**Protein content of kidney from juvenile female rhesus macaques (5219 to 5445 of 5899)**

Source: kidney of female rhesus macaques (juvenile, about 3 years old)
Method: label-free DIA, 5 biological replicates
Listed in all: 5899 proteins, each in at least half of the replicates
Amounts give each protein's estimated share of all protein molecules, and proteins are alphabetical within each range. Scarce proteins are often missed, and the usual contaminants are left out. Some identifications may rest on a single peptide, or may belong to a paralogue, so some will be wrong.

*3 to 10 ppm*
gene or accession	accession	protein name
A0A1D5Q1G1	A0A1D5Q1G1	
A0A1D5QM80	A0A1D5QM80	
A0A1D5R5B2	A0A1D5R5B2	
A0A1D5R8V4	A0A1D5R8V4	
A0A1D5RCZ4	A0A1D5RCZ4	
ANKRD44	A0A1D5Q9C1	Ankyrin repeat domain 44
APLP2	A0A1D5Q110	Amyloid beta precursor like protein 2
ARRDC1	H9EZC9	Arrestin domain-containing protein 1
CALHM5	F6SXK2	Calcium homeostasis modulator family member 5
CHD2	G7MW02	Chromodomain helicase DNA binding protein 2
COPG2	A0A1D5QXL9	Coatomer subunit gamma
CPN2	F7B749	Carboxypeptidase N subunit 2
DAPK3	A0A1D5QUH7	non-specific serine/threonine protein kinase
DCTD	A0A1D5R474	Deoxycytidylate deaminase
DHX36	F6U0W0	ATP-dependent DNA/RNA helicase DHX36
EGK_06675	G7NEB7	Octanoyl-[acyl-carrier-protein]:protein N-octanoyltransferase LIPT2, mitochondrial
EGK_17399	G7MWY5	Phospholipase A2
EGK_20633	A0A1D5QWF8	Histone deacetylase
F6V3X4	F6V3X4	
F6W9H1	F6W9H1	
F6YYX4	F6YYX4	
GGA3	A0A1D5QCA3	Golgi associated, gamma adaptin ear containing, ARF binding protein 3
GIMAP8	F7FRE9	GTPase IMAP family member 8
GPAT3	A0A1D5RC36	Glycerol-3-phosphate acyltransferase 3
HDGFL2	A0A1D5QH77	Hepatoma-derived growth factor-related protein 2
IGF1R	I2CWY3	Tyrosine-protein kinase receptor
IPO9	F6TZU5	Importin 9
IRF2BP1	F7CH05	Interferon regulatory factor 2-binding protein 1
KIAA1671	A0A1D5RCE7	KIAA1671
KIF16B	F6YCK6	Kinesin family member 16B
LBR	F7EBC6	Delta(14)-sterol reductase LBR
LIMS2	F6X2X1	LIM and senescent cell antigen-like-containing domain protein
LOC713553	G7NC45	RNA binding motif protein 4B
MAX	A0A1D5QZQ1	Protein max
MPP2	A0A1D5Q5W1	MAGUK p55 scaffold protein 2
MTG1	H9G1T8	Mitochondrial GTPase 1
NF1	A0A1D5QDG6	Neurofibromin
OTUD6B	F6Q6G3	ubiquitinyl hydrolase 1
PPP1R9B	F7G993	Protein phosphatase 1 regulatory subunit 9B
PROC	A0A1D5QSH6	Vitamin K-dependent protein C
RABEP1	A0A1D5R8Y3	Rab GTPase-binding effector protein 1
RABL3	F7GV36	Rab-like protein 3
RHOF	F7GHJ2	Ras homolog family member F, filopodia associated
RING1	F7H862	E3 ubiquitin-protein ligase RING1
RNF5	F6V4V2	E3 ubiquitin-protein ligase RNF
SCAF1	F6RK87	SR-related CTD associated factor 1
SIL1	A0A1D5Q250	Nucleotide exchange factor SIL1
SLC16A1	F7HQX2	Monocarboxylate transporter 1
SLCO1A2	F6UHF6	Solute carrier organic anion transporter family member
STX16	F7GS43	Syntaxin-16
TBC1D23	F7GGM6	TBC1 domain family member 23
TRAF2	F7C057	TNF receptor-associated factor
TRAPPC13	F6WE11	Trafficking protein particle complex subunit 13
TSPAN14	A0A1D5Q314	Tetraspanin
UMAD1	G7MLT3	UBAP1-MVB12-associated (UMA) domain containing 1
USP11	F6TXQ2	ubiquitinyl hydrolase 1
VCPIP1	F7BT18	Deubiquitinating protein VCPIP1
WDR36	A0A1D5QYT3	WD repeat domain 36
YPEL5	F6Y2U2	Protein yippee-like

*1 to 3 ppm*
id	accession	protein name
A0A1D5Q052	A0A1D5Q052	
A0A1D5Q0S8	A0A1D5Q0S8	
A0A1D5Q5U3	A0A1D5Q5U3	
A0A1D5Q5Y3	A0A1D5Q5Y3	
A0A1D5Q7L2	A0A1D5Q7L2	
A0A1D5Q7Z6	A0A1D5Q7Z6	
A0A1D5Q9D7	A0A1D5Q9D7	
A0A1D5QAK0	A0A1D5QAK0	
A0A1D5QBV0	A0A1D5QBV0	
A0A1D5QC18	A0A1D5QC18	
A0A1D5QD33	A0A1D5QD33	
A0A1D5QK09	A0A1D5QK09	
A0A1D5QKB6	A0A1D5QKB6	
A0A1D5QP12	A0A1D5QP12	
A0A1D5QPP4	A0A1D5QPP4	
A0A1D5QTJ7	A0A1D5QTJ7	
A0A1D5QUX5	A0A1D5QUX5	
A0A1D5QW34	A0A1D5QW34	
A0A1D5QXU4	A0A1D5QXU4	
A0A1D5QY80	A0A1D5QY80	
A0A1D5QZ30	A0A1D5QZ30	
A0A1D5R0J5	A0A1D5R0J5	
A0A1D5RAZ4	A0A1D5RAZ4	
A0A1D5RC91	A0A1D5RC91	
A0A1D5RFM4	A0A1D5RFM4	
A0A1D5RJM5	A0A1D5RJM5	
A0A1D5RJP1	A0A1D5RJP1	
A0A1D5RL41	A0A1D5RL41	
AGK	G7MMQ1	Acylglycerol kinase, mitochondrial
ANKS3	F6RYC1	Ankyrin repeat and sterile alpha motif domain containing 3
AP3S1	F6QF98	AP-3 complex subunit sigma-1
AP4S1	A0A1D5QTQ6	AP complex subunit sigma
ARHGAP25	F6TKS0	Rho GTPase activating protein 25
ARHGEF40	F7HDQ8	Rho guanine nucleotide exchange factor 40
ARMT1	F7H620	Sugar phosphate phosphatase
ASCC3	F6X804	Activating signal cointegrator 1 complex subunit 3
ATG2B	F6PWT8	Autophagy related 2B
ATXN2L	F7FFJ8	Ataxin 2 like
BLTP3A	A0A1D5Q6J6	Bridge-like lipid transfer protein family member 3A
BOLA3	H9Z3T9	BolA-like protein 3
BTAF1	A0A1D5Q9F4	B-TFIID TATA-box binding protein associated factor 1
C7orf55	F7H3V6	Protein FMC1 homolog
CDKN1B	A0A1D5RC88	Cyclin-dependent kinase inhibitor 1B
CFAP36	A0A1D5Q1F0	Cilia- and flagella-associated protein 36
CLEC18A	F6RY13	C-type lectin domain family 18, member A
CYP4V2	F6PJB6	Cytochrome P450 4V2
DIMT1	F6X5A5	rRNA adenine N(6)-methyltransferase
DNAAF10	H9EU79	Dynein axonemal assembly factor 10
DNAJC28	F7DMN9	DnaJ heat shock protein family (Hsp40) member C28
DOCK9	A0A1D5QQQ3	Dedicator of cytokinesis 9
DOLK	F7HSL4	dolichol kinase
DPP8	F6QBS0	dipeptidyl-peptidase IV
EBNA1BP2	F7H747	rRNA-processing protein EBP2
EGK_01336	G7MDS2	Guanylate cyclase
EGK_03210	G7N4F9	Arylsulfatase A
EGK_04479	G7N867	Interferon-induced helicase C domain-containing protein 1
EGK_05777	G7NB50	Myosin VIIB
EGK_06647	G7NE91	Phosphatidylinositol 3,4,5-trisphosphate 5-phosphatase 2
EGK_09943	G7NLX5	Perilipin-5
EGK_11446	G7MKS5	Myotubularin-related protein 14
EGK_11649	G7MIN5	Uncharacterized protein
EGK_12114	G7MJV6	VWFA domain-containing protein
EGK_13544	G7MNV9	Solute carrier family 12 member 9
EGK_15996	G7MTL1	Cytochrome P450
EGK_16678	G7MV93	Stabilin-1
EGK_18461	G7MZ00	D-glutamate cyclase, mitochondrial
EGK_21164	G8F1B6	Ig-like domain-containing protein
EGK_21274	G8F149	Ig-like domain-containing protein
EIF4EBP3	F6ZH85	Eukaryotic translation initiation factor 4E binding protein 3
EPHA7	G7MPY1	Ephrin type-A receptor 7
F6R8A7	F6R8A7	
F6UW16	F6UW16	
F6YKM5	F6YKM5	
F6YYY3	F6YYY3	
F6ZWZ7	F6ZWZ7	
F7A4L9	F7A4L9	
F7ALL1	F7ALL1	
F7BXC4	F7BXC4	
F7EZU2	F7EZU2	
F7GYP6	F7GYP6	
F7HP86	F7HP86	Zinc finger and BTB domain-containing protein 20
FBXL8	F6WWI3	F-box/LRR-repeat protein 8
FBXO2	F7BAL8	F-box protein 2
FTSJ3	F7DBK9	pre-rRNA processing protein FTSJ3
GNB4	F6ZIZ9	G protein subunit beta 4
GTF2B	F7HU28	Transcription initiation factor IIB
H9ER19	H9ER19	
HAGHL	F7HDS9	Hydroxyacylglutathione hydrolase like
HMGA1	F7CS07	High mobility group protein HMG-I/HMG-Y
HPGDS	F6Z1G0	Hematopoietic prostaglandin D synthase
IFI44L	F7G1H1	Interferon-induced protein 44-like
IFT122	F7ETG8	Intraflagellar transport protein 122 homolog
IGF2	A0A1D5R7J7	Insulin-like growth factor 2
IKBKB	F6SHB2	Inhibitor of nuclear factor kappa B kinase subunit beta
IKBKG	F7GMH1	NF-kappa-B essential modulator
ITGA2B	F7E7I7	Integrin alpha-IIb
ITGB2	F6QYS6	Integrin beta
KATNAL1	F6Y7A7	Multifunctional fusion protein
KCTD6	F7H0P7	Potassium channel tetramerization domain containing 6
LOC100428304	A0A1D5R3T7	AIG1-type G domain-containing protein
LOC693357	F7H069	Collagen alpha-4(VI) chain-like
LPCAT2	A0A1D5Q5F4	Lysophosphatidylcholine acyltransferase 2
MAP3K7	F7H6S1	Mitogen-activated protein kinase kinase kinase 7
MINK1	A0A1D5Q0J9	non-specific serine/threonine protein kinase
MSH2	A0A1D5QAE4	DNA mismatch repair protein
MTMR10	H9FW83	Myotubularin-related protein 10
MTMR12	F7HMK6	Myotubularin-related protein 12
NEDD4	F7HIT1	E3 ubiquitin-protein ligase
NUCB2	H9EMB8	Nucleobindin-2
NUP188	A0A1D5QSC3	Nucleoporin NUP188
ORMDL3	F6RNL9	ORMDL sphingolipid biosynthesis regulator 3
OSBPL10	F6UA30	Oxysterol-binding protein
PARP10	G7N0A2	Poly [ADP-ribose] polymerase
PDSS2	G7MQ10	Decaprenyl-diphosphate synthase subunit 2
PEBP4	F6S0N0	Phosphatidylethanolamine binding protein 4
PEX26	F6SA75	Peroxisomal biosis factor 26
PHAX	H9EUT2	Phosphorylated adapter RNA export protein
PIGO	F7H2K2	GPI ethanolamine phosphate transferase 3, catalytic subunit
PIP4K2B	F7EFB3	1-phosphatidylinositol-5-phosphate 4-kinase
PKN1	A0A1D5QRX5	Serine/threonine-protein kinase N1
PLEK	F7HM67	Pleckstrin
POMGNT2	G7MIX1	Protein O-linked-mannose beta-1,4-N-acetylglucosaminyltransferase 2
PPP1R16B	G7N4U8	Protein phosphatase 1 regulatory inhibitor subunit 16B
PVALB	F7DKF9	Parvalbumin
RAB27B	F7E4I1	small monomeric GTPase
RABGEF1	H9FT35	Rab5 GDP/GTP exchange factor
RAPGEF3	A0A1D5R7U7	Rap guanine nucleotide exchange factor 3
RASSF8	F7A7V4	Ras association domain family member 8
RBBP5	A0A1D5QC74	Retinoblastoma-binding protein 5
RERG	F7BP34	Ras-related and estrogen-regulated growth inhibitor
RETREG2	F6RA11	Reticulophagy regulator family member 2
RETREG3	A0A1D5R964	Reticulophagy regulator family member 3
RFC4	F6S9R5	Replication factor C subunit 4
RIPOR1	A0A1D5QNY0	Rho family-interacting cell polarization regulator 1
RMDN2	F6SF31	Regulator of microtubule dynamics protein 2
RNF123	G7ML89	E3 ubiquitin-protein ligase RNF123
RNF40	F7HL35	E3 ubiquitin protein ligase
RPAP3	F6QTD8	RNA polymerase II-associated protein 3
RTN1	I2CY00	Reticulon
SCG3	F7HMQ6	Secretogranin-3
SLC25A48	F6VHF8	Solute carrier family 25 member 48
SLC27A3	F7D3J7	long-chain-fatty-acid--CoA ligase
SNX13	A0A1D5REA9	Sorting nexin 13
SNX21	A0A1D5R0H8	Sorting nexin family member 21
SOS1	F6SW16	SOS Ras/Rac guanine nucleotide exchange factor 1
STAG1	A0A1D5QR54	Cohesin subunit SA
STRBP	F6W6A5	Spermatid perinuclear RNA-binding protein
SUMF2	F7DUL2	Sulfatase modifying factor 2
TAOK1	F7CMT6	non-specific serine/threonine protein kinase
TBC1D1	A0A1D5Q1Q0	TBC1 domain family member 1
TBC1D7	F7GT45	TBC1 domain family member 7
THOC2	A0A1D5RAR1	THO complex subunit 2
THOC5	G7N3J4	THO complex subunit 5
TPRN	F7G3I4	Taperin
TRIM26	F7GW09	Tripartite motif-containing protein 26
TRIM33	F7GNF8	E3 ubiquitin-protein ligase TRIM33
TRIM56	G7MNW5	E3 ubiquitin-protein ligase TRIM56
TUBGCP2	F6VFC0	Gamma-tubulin complex component
UBE2L6	F7BFH8	E2 ubiquitin-conjugating enzyme
UBE3C	F7HH21	Ubiquitin-protein ligase E3C
USP40	F6VY50	Ubiquitin carboxyl-terminal hydrolase 40
VRK1	F7F549	Serine/threonine-protein kinase VRK1
WDR3	F6WR72	WD repeat-containing protein 3
WDR55	H9F792	WD repeat-containing protein 55
WDR59	F6S4Q9	GATOR2 complex protein WDR59
WDR72	F7D463	WD repeat-containing protein 72
YBEY	F6S0W3	YbeY metalloendoribonuclease
ZNF22	F6VBL3	Zinc finger protein 22